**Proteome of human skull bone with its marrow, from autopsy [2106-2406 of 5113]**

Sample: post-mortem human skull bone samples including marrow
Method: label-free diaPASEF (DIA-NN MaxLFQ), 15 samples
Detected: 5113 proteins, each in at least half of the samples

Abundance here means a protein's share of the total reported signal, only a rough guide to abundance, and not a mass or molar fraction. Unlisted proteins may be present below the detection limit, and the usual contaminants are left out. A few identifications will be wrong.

KLC4 (Kinesin light chain 4): 61 ppm; DNM1 (Dynamin-1): 61 ppm; NAPG (Gamma-soluble NSF attachment protein): 61 ppm; LEMD2 (LEM domain-containing protein 2): 61 ppm; UBXN1 (UBX domain-containing protein 1): 61 ppm; NDUFB8 (NADH dehydrogenase [ubiquinone] 1 beta subcomplex subunit 8, mitochondrial): 61 ppm; MAOB (Amine oxidase [flavin-containing] B): 61 ppm; DGLUCY (D-glutamate cyclase, mitochondrial): 61 ppm; SUMF2 (Inactive C-alpha-formylglycine-generating enzyme 2): 61 ppm; CLIC4 (Chloride intracellular channel protein 4): 61 ppm; COPS3 (COP9 signalosome complex subunit 3): 61 ppm; TCERG1 (Transcription elongation regulator 1): 61 ppm.
TRIM21 (E3 ubiquitin-protein ligase TRIM21): 61 ppm; TMED2 (Transmembrane emp24 domain-containing protein 2): 60 ppm; TRMT112 (Multifunctional methyltransferase subunit TRM112-like protein): 60 ppm; PAXX (Protein PAXX): 60 ppm; PDLIM7 (PDZ and LIM domain protein 7): 60 ppm; SRSF4 (Serine/arginine-rich splicing factor 4): 60 ppm; CD14 (Monocyte differentiation antigen CD14): 60 ppm; CARS1 (Cysteine--tRNA ligase, cytoplasmic): 60 ppm; ERLEC1 (Endoplasmic reticulum lectin 1): 60 ppm; DARS2 (Aspartate--tRNA ligase, mitochondrial): 60 ppm; MAP3K3 (Mitogen-activated protein kinase kinase kinase 3): 60 ppm; IKBIP (Inhibitor of nuclear factor kappa-B kinase-interacting protein): 60 ppm.
GTF2A1 (Transcription initiation factor IIA subunit 1): 60 ppm; NDUFA8 (NADH dehydrogenase [ubiquinone] 1 alpha subcomplex subunit 8): 60 ppm; EMC1 (ER membrane protein complex subunit 1): 60 ppm; ATG7 (Ubiquitin-like modifier-activating enzyme ATG7): 60 ppm; IDH3B (Isocitrate dehydrogenase [NAD] subunit beta, mitochondrial): 60 ppm; NACA (Nascent polypeptide-associated complex subunit alpha, muscle-specific form): 60 ppm; MRPS26 (Small ribosomal subunit protein mS26): 60 ppm; GSTM2 (Glutathione S-transferase Mu 2): 60 ppm; NUP98 (Nuclear pore complex protein Nup98-Nup96): 60 ppm; CHMP4A (Charged multivesicular body protein 4a): 60 ppm; FERMT2 (Fermitin family homolog 2): 60 ppm; DNAJB2 (DnaJ homolog subfamily B member 2): 59 ppm.
IGHV3OR16-12 (Immunoglobulin heavy variable 3/OR16-12 (non-functional)): 59 ppm; NIBAN1 (Protein Niban 1): 59 ppm; CHMP3 (Charged multivesicular body protein 3): 59 ppm; DHFR (Dihydrofolate reductase): 59 ppm; PPP6R1 (Serine/threonine-protein phosphatase 6 regulatory subunit 1): 59 ppm; ANP32E (Acidic leucine-rich nuclear phosphoprotein 32 family member E): 59 ppm; PAXBP1 (PAX3- and PAX7-binding protein 1): 59 ppm; SRGN (Serglycin): 59 ppm; EPB41L3 (Band 4.1-like protein 3): 59 ppm; USP9Y/USP9X (Ubiquitin carboxyl-terminal hydrolase 9Y): 59 ppm; IPO9 (Importin-9): 59 ppm; ARRB1 (Beta-arrestin-1): 59 ppm.
TACC1 (Transforming acidic coiled-coil-containing protein 1): 59 ppm; PRKCB (Protein kinase C beta type): 59 ppm; CELF2 (CUGBP Elav-like family member 2): 59 ppm; FMOD (Fibromodulin): 59 ppm; CFAP99 (Cilia- and flagella-associated protein 99): 59 ppm; NUP205 (Nuclear pore complex protein Nup205): 59 ppm; KEL (Kell blood group glycoprotein): 59 ppm; SNX27 (Sorting nexin-27): 59 ppm; NIBAN2 (Protein Niban 2): 59 ppm; SMS (Spermine synthase): 59 ppm; KBTBD11 (Kelch repeat and BTB domain-containing protein 11): 59 ppm; SMARCC2 (SWI/SNF complex subunit SMARCC2): 59 ppm.
HLA-B (HLA class I histocompatibility antigen, B alpha chain): 59 ppm; GMPPB (Mannose-1-phosphate guanylyltransferase catalytic subunit beta): 59 ppm; EIF4G2 (Eukaryotic translation initiation factor 4 gamma 2): 59 ppm; SLK (STE20-like serine/threonine-protein kinase): 59 ppm; GUK1 (Guanylate kinase): 59 ppm; R3HDM1 (R3H domain-containing protein 1): 58 ppm; TUBB1 (Tubulin beta-1 chain): 58 ppm; MRPS27 (Small ribosomal subunit protein mS27): 58 ppm; CTBP1 (C-terminal-binding protein 1): 58 ppm; TCN1 (Transcobalamin-1): 58 ppm; ICAM1 (Intercellular adhesion molecule 1): 58 ppm; AASDHPPT (L-aminoadipate-semialdehyde dehydrogenase-phosphopantetheinyl transferase): 58 ppm.
SBDS (Ribosome maturation protein SBDS): 58 ppm; SEPTIN8 (Septin-8): 58 ppm; GLRX5 (Glutaredoxin-related protein 5, mitochondrial): 58 ppm; TUBA8 (Tubulin alpha-8 chain): 58 ppm; SYNE2 (Nesprin-2): 58 ppm; SUPT16H (FACT complex subunit SPT16): 58 ppm; PARVA (Alpha-parvin): 58 ppm; KLHL40 (Kelch-like protein 40): 58 ppm; FAM3C (Protein FAM3C): 58 ppm; IGLV8-61 (Immunoglobulin lambda variable 8-61): 58 ppm; RRS1 (Ribosome biogenesis regulatory protein homolog): 58 ppm; DR1 (Protein Dr1): 58 ppm.
DDB2 (DNA damage-binding protein 2): 58 ppm; ATP6V1F (V-type proton ATPase subunit F): 58 ppm; CAPRIN1 (Caprin-1): 58 ppm; ATOX1 (Copper transport protein ATOX1): 58 ppm; POLD1 (DNA polymerase delta catalytic subunit): 57 ppm; TRIM14 (Tripartite motif-containing protein 14): 57 ppm; NIPSNAP1 (Protein NipSnap homolog 1): 57 ppm; CCDC22 (Coiled-coil domain-containing protein 22): 57 ppm; C4B (Complement C4-B): 57 ppm; UCHL1 (Ubiquitin carboxyl-terminal hydrolase isozyme L1): 57 ppm; POLR2D (DNA-directed RNA polymerase II subunit RPB4): 57 ppm; ADISSP (Adipose-secreted signaling protein): 57 ppm.
PLSCR1 (Phospholipid scramblase 1): 57 ppm; ITGA6 (Integrin alpha-6): 57 ppm; CYBC1 (Cytochrome b-245 chaperone 1): 57 ppm; SLC25A12 (Electrogenic aspartate/glutamate antiporter SLC25A12, mitochondrial): 57 ppm; NOL9 (Polynucleotide 5'-hydroxyl-kinase NOL9): 57 ppm; NDUFB9 (NADH dehydrogenase [ubiquinone] 1 beta subcomplex subunit 9): 57 ppm; GBF1 (Golgi-specific brefeldin A-resistance guanine nucleotide exchange factor 1): 57 ppm; SERPINB9 (Serpin B9): 57 ppm; IGKV3D-15 (Immunoglobulin kappa variable 3D-15): 57 ppm; TMEM119 (Transmembrane protein 119): 57 ppm; FKBP8 (Peptidyl-prolyl cis-trans isomerase FKBP8): 57 ppm; KIF2A (Kinesin-like protein KIF2A): 57 ppm.
EP300/CREBBP (Histone acetyltransferase p300): 57 ppm; LAMB1 (Laminin subunit beta-1): 57 ppm; PCYT1A (Choline-phosphate cytidylyltransferase A): 57 ppm; DENR (Density-regulated protein): 57 ppm; ARSA (Arylsulfatase A): 57 ppm; GALNT11 (Polypeptide N-acetylgalactosaminyltransferase 11): 57 ppm; SGSH (N-sulphoglucosamine sulphohydrolase): 56 ppm; KIF21A (Kinesin-like protein KIF21A): 56 ppm; YY1 (Transcriptional repressor protein YY1): 56 ppm; RRM1 (Ribonucleoside-diphosphate reductase large subunit): 56 ppm; VBP1 (Prefoldin subunit 3): 56 ppm; RAD17 (Cell cycle checkpoint protein RAD17): 56 ppm.
POGLUT3 (Protein O-glucosyltransferase 3): 56 ppm; OGT (UDP-N-acetylglucosamine--peptide N-acetylglucosaminyltransferase 110 kDa subunit): 56 ppm; PDK3 ([Pyruvate dehydrogenase (acetyl-transferring)] kinase isozyme 3, mitochondrial): 56 ppm; CRTAP (Cartilage-associated protein): 56 ppm; ERGIC1 (Endoplasmic reticulum-Golgi intermediate compartment protein 1): 56 ppm; NHERF1 (Na(+)/H(+) exchange regulatory cofactor NHE-RF1): 56 ppm; COL21A1 (Collagen alpha-1(XXI) chain): 56 ppm; UPF1 (Regulator of nonsense transcripts 1): 56 ppm; PIK3R1 (Phosphatidylinositol 3-kinase regulatory subunit alpha): 56 ppm; POSTN (Periostin): 56 ppm; PRPSAP1 (Phosphoribosyl pyrophosphate synthase-associated protein 1): 56 ppm; HSPA2 (Heat shock-related 70 kDa protein 2): 56 ppm.
PEA15 (Astrocytic phosphoprotein PEA-15): 56 ppm; HCLS1 (Hematopoietic lineage cell-specific protein): 56 ppm; GNG5 (Guanine nucleotide-binding protein G(I)/G(S)/G(O) subunit gamma-5): 56 ppm; FES (Tyrosine-protein kinase Fes/Fps): 56 ppm; EPS15L1 (Epidermal growth factor receptor substrate 15-like 1): 56 ppm; SEC23IP (SEC23-interacting protein): 56 ppm; STAG2 (Cohesin subunit SA-2): 56 ppm; ITIH3 (Inter-alpha-trypsin inhibitor heavy chain H3): 56 ppm; SRM (Spermidine synthase): 56 ppm; PFKP (ATP-dependent 6-phosphofructokinase, platelet type): 56 ppm; SIRPA (Tyrosine-protein phosphatase non-receptor type substrate 1): 56 ppm; NRM (Nurim): 56 ppm.
DPCD (Protein DPCD): 56 ppm; SCO1 (Protein SCO1 homolog, mitochondrial): 56 ppm; PIN1 (Peptidyl-prolyl cis-trans isomerase NIMA-interacting 1): 55 ppm; ADD3 (Gamma-adducin): 55 ppm; NXNL1 (Nucleoredoxin-like protein 1): 55 ppm; TRADD (Tumor necrosis factor receptor type 1-associated DEATH domain protein): 55 ppm; BMP8B/BMP8A (Bone morphogenetic protein 8B): 55 ppm; FKBP5 (Peptidyl-prolyl cis-trans isomerase FKBP5): 55 ppm; PPP2CA (Serine/threonine-protein phosphatase 2A catalytic subunit alpha isoform): 55 ppm; CUTC (Copper homeostasis protein cutC homolog): 55 ppm; ALDH1L2 (Mitochondrial 10-formyltetrahydrofolate dehydrogenase): 55 ppm; ECM2 (Extracellular matrix protein 2): 55 ppm.
RANBP9 (Ran-binding protein 9): 55 ppm; ADAR (Double-stranded RNA-specific adenosine deaminase): 55 ppm; TRMT10C (tRNA methyltransferase 10 homolog C): 55 ppm; PRXL2A (Peroxiredoxin-like 2A): 55 ppm; MAD2L1 (Mitotic spindle assembly checkpoint protein MAD2A): 55 ppm; LYN (Tyrosine-protein kinase Lyn): 55 ppm; UCHL3 (Ubiquitin carboxyl-terminal hydrolase isozyme L3): 55 ppm; SRSF10 (Serine/arginine-rich splicing factor 10): 55 ppm; PPP1R21 (Protein phosphatase 1 regulatory subunit 21): 55 ppm; SARM1 (NAD(+) hydrolase SARM1): 55 ppm; NIT1 (Deaminated glutathione amidase): 55 ppm; GNAO1 (Guanine nucleotide-binding protein G(o) subunit alpha): 55 ppm.
PMPCB (Mitochondrial-processing peptidase subunit beta): 55 ppm; ARHGEF6 (Rho guanine nucleotide exchange factor 6): 55 ppm; MSH6 (DNA mismatch repair protein Msh6): 55 ppm; CUL5 (Cullin-5): 55 ppm; RBM3 (RNA-binding protein 3): 55 ppm; FARSA (Phenylalanine--tRNA ligase alpha subunit): 55 ppm; HLA-DQB1 (HLA class II histocompatibility antigen, DQ beta 1 chain): 55 ppm; MRPL17 (Large ribosomal subunit protein bL17m): 55 ppm; THEMIS2 (Protein THEMIS2): 55 ppm; ILKAP (Integrin-linked kinase-associated serine/threonine phosphatase 2C): 55 ppm; RAB3D (Ras-related protein Rab-3D): 55 ppm; PDXDC1 (Pyridoxal-dependent decarboxylase domain-containing protein 1): 55 ppm.
MYO9B (Unconventional myosin-IXb): 55 ppm; AGTRAP (Type-1 angiotensin II receptor-associated protein): 55 ppm; RHOA (Transforming protein RhoA): 54 ppm; RPL28 (Large ribosomal subunit protein eL28): 54 ppm; CDV3 (Protein CDV3 homolog): 54 ppm; PRPF3 (U4/U6 small nuclear ribonucleoprotein Prp3): 54 ppm; RBBP7 (Histone-binding protein RBBP7): 54 ppm; DENND4A (C-myc promoter-binding protein): 54 ppm; RILP (Rab-interacting lysosomal protein): 54 ppm; ARL6IP1 (ADP-ribosylation factor-like protein 6-interacting protein 1): 54 ppm; NOP58 (Nucleolar protein 58): 54 ppm; LAMTOR3 (Ragulator complex protein LAMTOR3): 54 ppm.
CWF19L1 (CWF19-like protein 1): 54 ppm; HCFC1 (Host cell factor 1): 54 ppm; KTN1 (Kinectin): 54 ppm; CSNK1A1 (Casein kinase I isoform alpha): 54 ppm; EDC4 (Enhancer of mRNA-decapping protein 4): 54 ppm; ROCK2 (Rho-associated protein kinase 2): 54 ppm; GRIPAP1 (GRIP1-associated protein 1): 54 ppm; ARSB (Arylsulfatase B): 54 ppm; DPYSL4 (Dihydropyrimidinase-related protein 4): 54 ppm; SLC25A4 (ADP/ATP translocase 1): 54 ppm; OSBP (Oxysterol-binding protein 1): 54 ppm; HABP2 (Factor VII-activating protease): 54 ppm.
PFDN4 (Prefoldin subunit 4): 54 ppm; SPN (Leukosialin): 54 ppm; ARR3 (Arrestin-C): 54 ppm; RTN1 (Reticulon-1): 54 ppm; SRP72 (Signal recognition particle subunit SRP72): 54 ppm; EIF2AK1 (Eukaryotic translation initiation factor 2-alpha kinase 1): 54 ppm; PIKFYVE (1-phosphatidylinositol 3-phosphate 5-kinase): 54 ppm; CCDC47 (PAT complex subunit CCDC47): 54 ppm; ITPA (Inosine triphosphate pyrophosphatase): 54 ppm; ARHGAP25 (Rho GTPase-activating protein 25): 53 ppm; NDUFA5 (NADH dehydrogenase [ubiquinone] 1 alpha subcomplex subunit 5): 53 ppm; NFYC (Nuclear transcription factor Y subunit gamma): 53 ppm.
LYPLA1 (Acyl-protein thioesterase 1): 53 ppm; MRC2 (C-type mannose receptor 2): 53 ppm; ELAC2 (Zinc phosphodiesterase ELAC protein 2): 53 ppm; CTPS1 (CTP synthase 1): 53 ppm; SMARCA2/SMARCA4 (SWI/SNF-related matrix-associated actin-dependent regulator of chromatin subfamily A member 2): 53 ppm; CISD1 (CDGSH iron-sulfur domain-containing protein 1): 53 ppm; CTSA (Lysosomal protective protein): 53 ppm; ACOT9 (Acyl-coenzyme A thioesterase 9, mitochondrial): 53 ppm; HDHD3 (Haloacid dehalogenase-like hydrolase domain-containing protein 3): 53 ppm; PPIH (Peptidyl-prolyl cis-trans isomerase H): 53 ppm; RPS27L (Ribosomal protein eS27-like): 53 ppm; RBM12 (RNA-binding protein 12): 53 ppm.
HMGA1 (High mobility group protein HMG-I/HMG-Y): 53 ppm; MGLL (Monoglyceride lipase): 53 ppm; STX8 (Syntaxin-8): 53 ppm; APBB1IP (Amyloid beta A4 precursor protein-binding family B member 1-interacting protein): 53 ppm; MYADM (Myeloid-associated differentiation marker): 53 ppm; GCDH (Glutaryl-CoA dehydrogenase, mitochondrial): 53 ppm; OCIAD1 (OCIA domain-containing protein 1): 53 ppm; PACSIN2 (Protein kinase C and casein kinase substrate in neurons protein 2): 53 ppm; PGM3 (Phosphoacetylglucosamine mutase): 53 ppm; ATF1 (Cyclic AMP-dependent transcription factor ATF-1): 53 ppm; DHRS4 (Dehydrogenase/reductase SDR family member 4): 53 ppm; FCER1G (High affinity immunoglobulin epsilon receptor subunit gamma): 53 ppm.
NNMT (Nicotinamide N-methyltransferase): 52 ppm; XPNPEP1 (Xaa-Pro aminopeptidase 1): 52 ppm; SARNP (SAP domain-containing ribonucleoprotein): 52 ppm; DZIP3 (E3 ubiquitin-protein ligase DZIP3): 52 ppm; POLR2C (DNA-directed RNA polymerase II subunit RPB3): 52 ppm; DNAJB6 (DnaJ homolog subfamily B member 6): 52 ppm; GALNS (N-acetylgalactosamine-6-sulfatase): 52 ppm; NUP62 (Nuclear pore glycoprotein p62): 52 ppm; CRAT (Carnitine O-acetyltransferase): 52 ppm; RNF20 (E3 ubiquitin-protein ligase BRE1A): 52 ppm; DCTPP1 (dCTP pyrophosphatase 1): 52 ppm; TSG101 (Tumor susceptibility gene 101 protein): 52 ppm.
GFPT1 (Glutamine--fructose-6-phosphate aminotransferase [isomerizing] 1): 52 ppm; CARM1 (Histone-arginine methyltransferase CARM1): 52 ppm; NRF1 (Nuclear respiratory factor 1): 52 ppm; BAX (Apoptosis regulator BAX): 52 ppm; DDAH1 (N(G),N(G)-dimethylarginine dimethylaminohydrolase 1): 52 ppm; RIC8A (Chaperone Ric-8A): 52 ppm; DNAJC2 (DnaJ homolog subfamily C member 2): 52 ppm; TMOD3 (Tropomodulin-3): 52 ppm; MICAL1 ([F-actin]-monooxygenase MICAL1): 52 ppm; BLM (RecQ-like DNA helicase BLM): 52 ppm; GSTT1 (Glutathione S-transferase theta-1): 52 ppm; PON1 (Serum paraoxonase/arylesterase 1): 52 ppm.
SIGMAR1 (Sigma non-opioid intracellular receptor 1): 52 ppm; GBA1 (Lysosomal acid glucosylceramidase): 52 ppm; FNTA (Protein farnesyltransferase/geranylgeranyltransferase type-1 subunit alpha): 52 ppm; RPS23 (Small ribosomal subunit protein uS12): 52 ppm; SON (Protein SON): 52 ppm; RNPS1 (RNA-binding protein with serine-rich domain 1): 52 ppm; SPART (Spartin): 52 ppm; SLC25A13 (Electrogenic aspartate/glutamate antiporter SLC25A13, mitochondrial): 52 ppm; NUDCD2 (NudC domain-containing protein 2): 52 ppm; OAS3 (2'-5'-oligoadenylate synthase 3): 52 ppm; ALDH1B1 (Aldehyde dehydrogenase X, mitochondrial): 51 ppm; DNAJA4 (DnaJ homolog subfamily A member 4): 51 ppm.
PITRM1 (Presequence protease, mitochondrial): 51 ppm; GRK2 (Beta-adrenergic receptor kinase 1): 51 ppm; QNG1 (Queuosine 5'-phosphate N-glycosylase/hydrolase): 51 ppm; NUP160 (Nuclear pore complex protein Nup160): 51 ppm; CUL1 (Cullin-1): 51 ppm; RASAL3 (RAS protein activator like-3): 51 ppm; APP (Amyloid-beta precursor protein): 51 ppm; LDAH (Lipid droplet-associated hydrolase): 51 ppm; HTRA2 (Serine protease HTRA2, mitochondrial): 51 ppm; MPDU1 (Mannose-P-dolichol utilization defect 1 protein): 51 ppm; THOC3 (THO complex subunit 3): 51 ppm; RUFY1 (RUN and FYVE domain-containing protein 1): 51 ppm.
RPAP3 (RNA polymerase II-associated protein 3): 51 ppm; ATP8A1 (Phospholipid-transporting ATPase IA): 51 ppm; SORL1 (Sortilin-related receptor): 51 ppm; PWP1 (Periodic tryptophan protein 1 homolog): 51 ppm; EIF2B2 (Translation initiation factor eIF2B subunit beta): 51 ppm; FABP1 (Fatty acid-binding protein, liver): 51 ppm; RICTOR (Rapamycin-insensitive companion of mTOR): 51 ppm; AIMP1 (Aminoacyl tRNA synthase complex-interacting multifunctional protein 1): 51 ppm; MRPL47 (Large ribosomal subunit protein uL29m): 51 ppm; PI4K2A (Phosphatidylinositol 4-kinase type 2-alpha): 51 ppm; HERC2 (E3 ubiquitin-protein ligase HERC2): 51 ppm; SMU1 (WD40 repeat-containing protein SMU1): 51 ppm.
CHRAC1 (Chromatin accessibility complex protein 1): 51 ppm.